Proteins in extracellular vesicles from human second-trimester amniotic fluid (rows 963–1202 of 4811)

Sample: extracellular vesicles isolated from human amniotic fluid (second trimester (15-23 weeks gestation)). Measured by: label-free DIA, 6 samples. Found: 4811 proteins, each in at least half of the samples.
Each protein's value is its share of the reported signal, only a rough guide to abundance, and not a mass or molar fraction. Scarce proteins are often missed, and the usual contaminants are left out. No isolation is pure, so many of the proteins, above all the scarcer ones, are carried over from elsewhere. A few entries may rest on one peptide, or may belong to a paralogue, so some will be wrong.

symbol,protein_id,protein_name,amount (ppm),seen_in,known_location
VPS37B,Q9H9H4,Vacuolar protein sorting-associated protein 37B,62,6/6,late endosome membrane
COTL1,Q14019,Coactosin-like protein,62,6/6,cytoplasm and cytoskeleton
PTGFRN,Q9P2B2,Prostaglandin F2 receptor negative regulator,62,6/6,endoplasmic reticulum and Golgi
PSMB7,Q99436,Proteasome subunit beta type-7,61,6/6,cytoplasm and nucleus
PSMD12,O00232,26S proteasome non-ATPase regulatory subunit 12,61,6/6,
ERAP1,Q9NZ08,Endoplasmic reticulum aminopeptidase 1,61,6/6,endoplasmic reticulum
SPINT1,O43278,Kunitz-type protease inhibitor 1,61,6/6,secreted and cytoplasm
PSMB8,P28062,Proteasome subunit beta type-8,61,6/6,cytoplasm and nucleus
CEP20,Q96NB1,Centrosomal protein 20,61,6/6,cytoplasm and cytoskeleton
HLA-A,P04439,"HLA class I histocompatibility antigen, A alpha chain",61,6/6,cell membrane and endoplasmic reticulum
RPL10A,P62906,Large ribosomal subunit protein uL1,61,6/6,cytoplasm
IGKV3-7,A0A075B6H7,Probable non-functional immunoglobulin kappa variable 3-7,61,6/6,secreted and cell membrane
GALC,P54803,Galactocerebrosidase,61,6/6,lysosome
AKR1C1,Q04828,Aldo-keto reductase family 1 member C1,61,6/6,cytoplasm and cytosol
LRRC57,Q8N9N7,Leucine-rich repeat-containing protein 57,61,6/6,membrane
HPN,P05981,Serine protease hepsin,60,6/6,cell membrane and apical cell membrane
MUC3A,Q02505,Mucin-3A,60,6/6,membrane and secreted
SULT1A1,P50225,Sulfotransferase 1A1,60,6/6,cytoplasm
NARS1,O43776,"Asparagine--tRNA ligase, cytoplasmic",60,6/6,cytoplasm
IGKV1-17,P01599,Immunoglobulin kappa variable 1-17,60,6/6,secreted and cell membrane
PSMD14,O00487,26S proteasome non-ATPase regulatory subunit 14,60,6/6,
MAPK1,P28482,Mitogen-activated protein kinase 1,60,6/6,cytoplasm and cytoskeleton
RUVBL2,Q9Y230,RuvB-like 2,60,6/6,nucleus and nucleoplasm
A4GALT,Q9NPC4,Lactosylceramide 4-alpha-galactosyltransferase,60,6/6,Golgi
ITLN1,Q8WWA0,Intelectin-1,60,6/6,cell membrane and secreted
SCARB2,Q14108,Lysosome membrane protein 2,60,6/6,lysosome
HSPD1,P10809,"60 kDa heat shock protein, mitochondrial",60,6/6,mitochondrion
CTRC,Q99895,Chymotrypsin-C,60,6/6,
SCRN2,Q96FV2,Secernin-2,59,6/6,
PLSCR4,Q9NRQ2,Phospholipid scramblase 4,59,6/6,cell membrane and nucleus
FLOT1,O75955,Flotillin-1,59,6/6,cell membrane and endosome
LYN,P07948,Tyrosine-protein kinase Lyn,59,6/6,cell membrane and nucleus
ALOX12,P18054,Polyunsaturated fatty acid lipoxygenase ALOX12,59,6/6,cytoplasm and cytosol
RAB35,Q15286,Ras-related protein Rab-35,59,6/6,cell membrane and membrane
TSPAN14,Q8NG11,Tetraspanin-14,59,6/6,cell membrane
PPP2R2A,P63151,Serine/threonine-protein phosphatase 2A 55 kDa regulatory subunit B alpha isoform,59,6/6,
NDRG1,Q92597,Protein NDRG1,59,6/6,cytoplasm and cytosol
MTHFD1,P11586,"C-1-tetrahydrofolate synthase, cytoplasmic",59,6/6,cytoplasm
GIPC2,Q8TF65,PDZ domain-containing protein GIPC2,59,6/6,cytoplasm
STARD10,Q9Y365,START domain-containing protein 10,58,6/6,cell projection and cilium
GASK1B,Q6UWH4,Golgi-associated kinase 1B,58,6/6,Golgi
ANXA6,P08133,Annexin A6,58,6/6,cytoplasm and melanosome
PLSCR3,Q9NRY6,Phospholipid scramblase 3,58,6/6,mitochondrion and nucleus
TFRC,P02786,Transferrin receptor protein 1,58,6/6,cell membrane and melanosome
MYO15B,Q96JP2,Unconventional myosin-XVB,58,6/6,cytoplasm
GNG4,P50150,Guanine nucleotide-binding protein G(I)/G(S)/G(O) subunit gamma-4,57,4/6,cell membrane
VASN,Q6EMK4,Vasorin,57,6/6,membrane and secreted
SLC17A2,O00624,Sodium-dependent phosphate transport protein 3,57,6/6,apical cell membrane
CPN2,P22792,Carboxypeptidase N subunit 2,57,6/6,secreted
EDIL3,O43854,EGF-like repeat and discoidin I-like domain-containing protein 3,57,6/6,secreted
CLIC4,Q9Y696,Chloride intracellular channel protein 4,57,6/6,cytoplasm and cytoskeleton
ATP6AP1,Q15904,V-type proton ATPase subunit S1,57,6/6,endoplasmic reticulum and cytoplasmic vesicle
SEC31A,O94979,Protein transport protein Sec31A,57,6/6,cytoplasm and cytoplasmic vesicle
GARS1,P41250,Glycine--tRNA ligase,57,6/6,cytoplasm and cell projection
MYL12B/MYL12A,O14950,Myosin regulatory light chain 12B,56,6/6,
ARL13B,Q3SXY8,ADP-ribosylation factor-like protein 13B,56,6/6,cell projection and cilium membrane
HNRNPU,Q00839,Heterogeneous nuclear ribonucleoprotein U,56,6/6,nucleus and chromosome
VAMP8,Q9BV40,Vesicle-associated membrane protein 8,56,6/6,lysosome and early endosome membrane
OAT,P04181,"Ornithine aminotransferase, mitochondrial",56,6/6,mitochondrion
PFN2,P35080,Profilin-2,56,6/6,cytoplasm and cytoskeleton
SLC2A5,P22732,"Solute carrier family 2, facilitated glucose transporter member 5",56,6/6,apical cell membrane and cell membrane
CD46,P15529,Membrane cofactor protein,56,6/6,cytoplasmic vesicle and secretory vesicle
PERP,Q96FX8,p53 apoptosis effector related to PMP-22,56,4/6,cell junction and desmosome
EPRS1,P07814,Bifunctional glutamate/proline--tRNA ligase,56,6/6,cytoplasm and cytosol
GNA13,Q14344,Guanine nucleotide-binding protein subunit alpha-13,56,6/6,cell membrane and melanosome
CASP8,Q14790,Caspase-8,56,6/6,cytoplasm and nucleus
PAFAH1B1,P43034,Platelet-activating factor acetylhydrolase IB subunit beta,56,6/6,cytoplasm and cytoskeleton
ARG1,P05089,Arginase-1,56,6/6,cytoplasm and cytoplasmic granule
VPS29,Q9UBQ0,Vacuolar protein sorting-associated protein 29,56,6/6,cytoplasm and membrane
B3GNT7,Q8NFL0,"UDP-GlcNAc:betaGal beta-1,3-N-acetylglucosaminyltransferase 7",56,6/6,Golgi
KIF5B,P33176,Kinesin-1 heavy chain,55,6/6,cytoplasm and cytoskeleton
IGHV4-28,A0A0C4DH34,Immunoglobulin heavy variable 4-28,55,6/6,secreted and cell membrane
GNPDA1,P46926,Glucosamine-6-phosphate deaminase 1,55,6/6,cytoplasm
SLC15A2,Q16348,Solute carrier family 15 member 2,55,6/6,apical cell membrane and cytoplasmic vesicle
ATP6AP2,O75787,Renin receptor,55,6/6,endoplasmic reticulum and lysosome
GLUL,P15104,Glutamine synthetase,55,6/6,cytoplasm and cytosol
PSME1,Q06323,Proteasome activator complex subunit 1,55,6/6,
SLC37A2,Q8TED4,Glucose-6-phosphate exchanger SLC37A2,55,6/6,endoplasmic reticulum
RPS7,P62081,Small ribosomal subunit protein eS7,55,6/6,cytoplasm and cytoskeleton
RPS6,P62753,Small ribosomal subunit protein eS6,55,6/6,cytoplasm and nucleus
PEPD,P12955,Xaa-Pro dipeptidase,55,6/6,
SERPINI2,O75830,Serpin I2,54,6/6,secreted
TOM1,O60784,Target of Myb1 membrane trafficking protein,54,6/6,cytoplasm and endosome membrane
RAB17,Q9H0T7,Ras-related protein Rab-17,54,6/6,recycling endosome membrane and melanosome
HPGD,P15428,15-hydroxyprostaglandin dehydrogenase [NAD(+)],54,6/6,cytoplasm
SPTAN1,Q13813,"Spectrin alpha chain, non-erythrocytic 1",54,6/6,cytoplasm and cytoskeleton
SLK,Q9H2G2,STE20-like serine/threonine-protein kinase,54,6/6,cytoplasm
CPD,O75976,Carboxypeptidase D,54,6/6,cell membrane
UNC93A,Q86WB7,Protein unc-93 homolog A,54,6/6,cell membrane
ALPL,P05186,"Alkaline phosphatase, tissue-nonspecific isozyme",54,6/6,cell membrane and extracellular vesicle membrane
ARPC5,O15511,Actin-related protein 2/3 complex subunit 5,54,6/6,cytoplasm and cytoskeleton
KRT18,P05783,"Keratin, type I cytoskeletal 18",54,6/6,nucleus and cytoplasm
ATP8B1,O43520,Phospholipid-transporting ATPase IC,54,6/6,cell membrane and apical cell membrane
GFPT1,Q06210,Glutamine--fructose-6-phosphate aminotransferase [isomerizing] 1,54,6/6,
IGKV1D-16,P01601,Immunoglobulin kappa variable 1D-16,54,6/6,secreted and cell membrane
XRCC5,P13010,X-ray repair cross-complementing protein 5,53,6/6,nucleus and nucleolus
CAPG,P40121,Macrophage-capping protein,53,6/6,nucleus and cytoplasm
PLSCR1,O15162,Phospholipid scramblase 1,53,6/6,cell membrane and nucleus
CEMIP,Q8WUJ3,Cell migration-inducing and hyaluronan-binding protein,53,6/6,nucleus and cytoplasm
ANTXR1,Q9H6X2,Anthrax toxin receptor 1,53,6/6,cell membrane and cell projection
PSMC3,P17980,26S proteasome regulatory subunit 6A,53,6/6,cytoplasm and nucleus
CALR,P27797,Calreticulin,53,6/6,endoplasmic reticulum and cytoplasm
REEP6,Q96HR9,Receptor expression-enhancing protein 6,53,6/6,endoplasmic reticulum and cytoplasmic vesicle
RPL14,P50914,Large ribosomal subunit protein eL14,53,6/6,cytoplasm
ASAH1,Q13510,Acid ceramidase,53,6/6,lysosome and secreted
SEPTIN2,Q15019,Septin-2,53,6/6,cytoplasm and cytoskeleton
ABHD14B,Q96IU4,Putative protein-lysine deacylase ABHD14B,53,6/6,cytoplasm and nucleus
ACY1,Q03154,Aminoacylase-1,53,6/6,cytoplasm
ARL3,P36405,ADP-ribosylation factor-like protein 3,52,6/6,Golgi and cytoplasm
RPL28,P46779,Large ribosomal subunit protein eL28,52,6/6,cytoplasm
FLOT2,Q14254,Flotillin-2,52,6/6,cell membrane and membrane
PSG9,Q00887,Pregnancy-specific beta-1-glycoprotein 9,52,6/6,secreted
ANGPTL2,Q9UKU9,Angiopoietin-related protein 2,52,6/6,secreted
PSMC4,P43686,26S proteasome regulatory subunit 6B,52,6/6,cytoplasm and nucleus
IGKV2-30,P06310,Immunoglobulin kappa variable 2-30,52,6/6,secreted and cell membrane
CTNNB1,P35222,Catenin beta-1,52,6/6,cytoplasm and nucleus
RAB13,P51153,Ras-related protein Rab-13,52,6/6,cell membrane and cytoplasmic vesicle membrane
CRYAB,P02511,Alpha-crystallin B chain,52,6/6,cytoplasm and nucleus
MPO,P05164,Myeloperoxidase,52,6/6,lysosome
LANCL1,O43813,Glutathione S-transferase LANCL1,52,6/6,cytoplasm and cell membrane
SCGB3A1,Q96QR1,Secretoglobin family 3A member 1,51,6/6,secreted
RAB11B,Q15907,Ras-related protein Rab-11B,51,6/6,recycling endosome membrane and cytoplasmic vesicle
ATP2B4,P23634,Plasma membrane calcium-transporting ATPase 4,51,6/6,cell membrane and cell projection
SNX9,Q9Y5X1,Sorting nexin-9,51,6/6,cytoplasmic vesicle membrane and cell membrane
PAICS,P22234,Bifunctional phosphoribosylaminoimidazole carboxylase/phosphoribosylaminoimidazole succinocarboxamide synthetase,51,6/6,
IGLV6-57,P01721,Immunoglobulin lambda variable 6-57,51,6/6,secreted and cell membrane
CDHR3,Q6ZTQ4,Cadherin-related family member 3,51,6/6,cell membrane
HSPA4,P34932,Heat shock 70 kDa protein 4,51,6/6,cytoplasm
EXT2,Q93063,Exostosin-2,51,6/6,Golgi and endoplasmic reticulum
BCAT1,P54687,"Branched-chain-amino-acid aminotransferase, cytosolic",51,6/6,cytoplasm
ATP6V0A4,Q9HBG4,V-type proton ATPase 116 kDa subunit a 4,50,6/6,apical cell membrane and basolateral cell membrane
NANS,Q9NR45,N-acetylneuraminate-9-phosphate synthase,50,6/6,
AP1B1,Q10567,AP-1 complex subunit beta-1,50,6/6,Golgi and cytoplasmic vesicle
C16orf89,Q6UX73,UPF0764 protein C16orf89,50,6/6,secreted
COL5A1,P20908,Collagen alpha-1(V) chain,50,6/6,secreted and extracellular space
SCAMP2,O15127,Secretory carrier-associated membrane protein 2,50,6/6,Golgi and recycling endosome membrane
ALDH7A1,P49419,Alpha-aminoadipic semialdehyde dehydrogenase,50,6/6,cytoplasm and cytosol
LGALS1,P09382,Galectin-1,49,6/6,secreted and extracellular space
PDXK,O00764,Pyridoxal kinase,49,6/6,cytoplasm and cytosol
ITCH,Q96J02,E3 ubiquitin-protein ligase Itchy homolog,49,6/6,cell membrane and cytoplasm
MACROH2A1,O75367,Core histone macro-H2A.1,49,6/6,nucleus and chromosome
GLRX,P35754,Glutaredoxin-1,49,6/6,cytoplasm
STK25,O00506,Serine/threonine-protein kinase 25,49,6/6,cytoplasm and Golgi
FSTL3,O95633,Follistatin-related protein 3,49,6/6,secreted and nucleus
CPS1,P31327,"Carbamoyl-phosphate synthase [ammonia], mitochondrial",49,6/6,mitochondrion and nucleus
PRKACA,P17612,cAMP-dependent protein kinase catalytic subunit alpha,49,6/6,cytoplasm and cell membrane
RAB22A,Q9UL26,Ras-related protein Rab-22A,49,6/6,endosome membrane and cell membrane
MYDGF,Q969H8,Myeloid-derived growth factor,49,6/6,secreted and endoplasmic reticulum
CD5L,O43866,CD5 antigen-like,49,5/6,secreted and cytoplasm
MDH2,P40926,"Malate dehydrogenase, mitochondrial",48,6/6,mitochondrion
CRIP1,P50238,Cysteine-rich protein 1,48,6/6,
RPL13,P26373,Large ribosomal subunit protein eL13,48,6/6,cytoplasm
PCK2,Q16822,"Phosphoenolpyruvate carboxykinase [GTP], mitochondrial",48,6/6,mitochondrion
PGM3,O95394,Phosphoacetylglucosamine mutase,48,6/6,
TMEM30B,Q3MIR4,Cell cycle control protein 50B,48,6/6,cell membrane
DNAJC3,Q13217,DnaJ homolog subfamily C member 3,48,6/6,endoplasmic reticulum
ACO2,Q99798,"Aconitate hydratase, mitochondrial",48,6/6,mitochondrion
MAN1A2,O60476,"Mannosyl-oligosaccharide 1,2-alpha-mannosidase IB",48,6/6,Golgi
LGALS7,P47929,Galectin-7,48,6/6,cytoplasm and nucleus
THBS2,P35442,Thrombospondin-2,48,6/6,
IGFBP4,P22692,Insulin-like growth factor-binding protein 4,48,6/6,secreted
HINT1,P49773,Adenosine 5'-monophosphoramidase HINT1,48,6/6,cytoplasm and nucleus
MTAP,Q13126,S-methyl-5'-thioadenosine phosphorylase,47,6/6,cytoplasm and nucleus
USP19,O94966,Ubiquitin carboxyl-terminal hydrolase 19,47,5/6,endoplasmic reticulum
RUVBL1,Q9Y265,RuvB-like 1,47,6/6,nucleus and nucleoplasm
CS,O75390,"Citrate synthase, mitochondrial",47,6/6,mitochondrion
SLC26A3,P40879,Chloride anion exchanger,47,6/6,apical cell membrane and membrane
VPS37A,Q8NEZ2,Vacuolar protein sorting-associated protein 37A,47,6/6,late endosome membrane and nucleus
DDC,P20711,Aromatic-L-amino-acid decarboxylase,47,6/6,
ABCB11,O95342,Bile salt export pump,47,6/6,apical cell membrane and recycling endosome membrane
CA4,P22748,Carbonic anhydrase 4,47,6/6,cell membrane
GRB2,P62993,Growth factor receptor-bound protein 2,47,6/6,nucleus and cytoplasm
TXNRD1,Q16881,"Thioredoxin reductase 1, cytoplasmic",47,6/6,cytoplasm and nucleus
THY1,P04216,Thy-1 membrane glycoprotein,47,6/6,cell membrane
SOD1,P00441,Superoxide dismutase [Cu-Zn],47,6/6,cytoplasm and nucleus
CA2,P00918,Carbonic anhydrase 2,46,6/6,cytoplasm and cell membrane
MAPK3,P27361,Mitogen-activated protein kinase 3,46,6/6,cytoplasm and nucleus
COL6A2,P12110,Collagen alpha-2(VI) chain,46,6/6,secreted and extracellular space
CAPN5,O15484,Calpain-5,46,6/6,
APMAP,Q9HDC9,Adipocyte plasma membrane-associated protein,46,6/6,membrane
BPNT1,O95861,"3'(2'),5'-bisphosphate nucleotidase 1",46,6/6,
SRSF3,P84103,Serine/arginine-rich splicing factor 3,46,6/6,nucleus and cytoplasm
DSG2,Q14126,Desmoglein-2,46,6/6,cell membrane and cell junction
XPNPEP1,Q9NQW7,Xaa-Pro aminopeptidase 1,46,6/6,cytoplasm and cytosol
FSTL1,Q12841,Follistatin-related protein 1,46,6/6,secreted
GSTM1,P09488,Glutathione S-transferase Mu 1,46,6/6,cytoplasm
EIF3L,Q9Y262,Eukaryotic translation initiation factor 3 subunit L,46,6/6,cytoplasm
TFG,Q92734,Protein TFG,46,6/6,endoplasmic reticulum
PDIA3,P30101,Protein disulfide-isomerase A3,46,6/6,endoplasmic reticulum and melanosome
LYPLA2,O95372,Acyl-protein thioesterase 2,46,6/6,cytoplasm
SERPINB9,P50453,Serpin B9,46,6/6,cytoplasm
STX7,O15400,Syntaxin-7,46,6/6,early endosome membrane
RPL27A,P46776,Large ribosomal subunit protein uL15,46,6/6,cytoplasm
CLDN9,O95484,Claudin-9,46,6/6,cell junction and tight junction
PSMD1,Q99460,26S proteasome non-ATPase regulatory subunit 1,46,6/6,
DAG1,Q14118,Dystroglycan 1,46,6/6,secreted and extracellular space
TTC38,Q5R3I4,Tetratricopeptide repeat protein 38,45,6/6,
PSMD2,Q13200,26S proteasome non-ATPase regulatory subunit 2,45,6/6,
MGRN1,O60291,E3 ubiquitin-protein ligase MGRN1,45,6/6,early endosome and cytoplasm
CELSR2,Q9HCU4,Cadherin EGF LAG seven-pass G-type receptor 2,45,6/6,cell membrane
FDPS,P14324,Farnesyl pyrophosphate synthase,45,6/6,cytoplasm
B4GALT4,O60513,"Beta-1,4-galactosyltransferase 4",45,6/6,Golgi and secreted
PSMD7,P51665,26S proteasome non-ATPase regulatory subunit 7,45,6/6,
CXADR,P78310,Coxsackievirus and adenovirus receptor,45,6/6,cell membrane and basolateral cell membrane
MFAP5,Q13361,Microfibrillar-associated protein 5,45,6/6,secreted and extracellular space
ENOPH1,Q9UHY7,Enolase-phosphatase E1,45,6/6,cytoplasm and nucleus
WARS1,P23381,"Tryptophan--tRNA ligase, cytoplasmic",45,6/6,cytoplasm
PLA2G7,Q13093,Platelet-activating factor acetylhydrolase,45,6/6,secreted and extracellular space
DPP7,Q9UHL4,Dipeptidyl peptidase 2,45,6/6,lysosome and cytoplasmic vesicle
RPL35A,P18077,Large ribosomal subunit protein eL33,44,6/6,cytoplasm
PALS1,Q8N3R9,Protein PALS1,44,6/6,Golgi and cell membrane
GMDS,O60547,"GDP-mannose 4,6 dehydratase",44,6/6,
MAB21L4,Q08AI8,Protein mab-21-like 4,44,6/6,
IGLV2-18,A0A075B6J9,Immunoglobulin lambda variable 2-18,44,6/6,secreted and cell membrane
VWA1,Q6PCB0,von Willebrand factor A domain-containing protein 1,44,6/6,secreted and extracellular space
GDPD3,Q7L5L3,Lysophospholipase D GDPD3,44,6/6,membrane and cytoplasm
SLC25A25/SLC25A23,Q6KCM7,Mitochondrial adenyl nucleotide antiporter SLC25A25,44,6/6,mitochondrion
RRAS2,P62070,Ras-related protein R-Ras2,44,6/6,cell membrane and Golgi
GYG1,P46976,Glycogenin-1,44,6/6,cytoplasm and nucleus
VPS36,Q86VN1,Vacuolar protein-sorting-associated protein 36,44,6/6,cytoplasm and endosome
FRK,P42685,Tyrosine-protein kinase FRK,44,6/6,cytoplasm and nucleus
CILP,O75339,Cartilage intermediate layer protein 1,44,6/6,secreted and extracellular space
SNX2,O60749,Sorting nexin-2,44,6/6,early endosome membrane and cell projection
TPPP3,Q9BW30,Tubulin polymerization-promoting protein family member 3,44,6/6,cytoplasm and cytoskeleton
LTA4H,P09960,Leukotriene A-4 hydrolase,43,6/6,cytoplasm
RAP2A,P10114,Ras-related protein Rap-2a,43,6/6,midbody and cell projection
GLUD1,P00367,"Glutamate dehydrogenase 1, mitochondrial",43,6/6,mitochondrion and endoplasmic reticulum
KCTD12,Q96CX2,BTB/POZ domain-containing protein KCTD12,43,6/6,presynaptic cell membrane and postsynaptic cell membrane
GSTM3,P21266,Glutathione S-transferase Mu 3,43,6/6,cytoplasm
ISM2,Q6H9L7,Isthmin-2,43,6/6,secreted
BLVRA,P53004,Biliverdin reductase A,43,6/6,cytoplasm and cytosol
CRABP1,P29762,Cellular retinoic acid-binding protein 1,43,6/6,cytoplasm
ISOC1,Q96CN7,Isochorismatase domain-containing protein 1,43,6/6,
LTBP1,Q14766,Latent-transforming growth factor beta-binding protein 1,43,6/6,secreted and extracellular space
KLB,Q86Z14,Beta-klotho,43,6/6,cell membrane
PRXL2B,Q8TBF2,Prostamide/prostaglandin F synthase,43,6/6,cytoplasm and cytosol
RPS24,P62847,Small ribosomal subunit protein eS24,43,6/6,cytoplasm and nucleus
FBP2,O00757,"Fructose-1,6-bisphosphatase isozyme 2",43,6/6,cell junction and cytoplasm
AGL,P35573,Glycogen debranching enzyme,43,6/6,cytoplasm
SLC16A2,P36021,Monocarboxylate transporter 8,43,6/6,cell membrane and apical cell membrane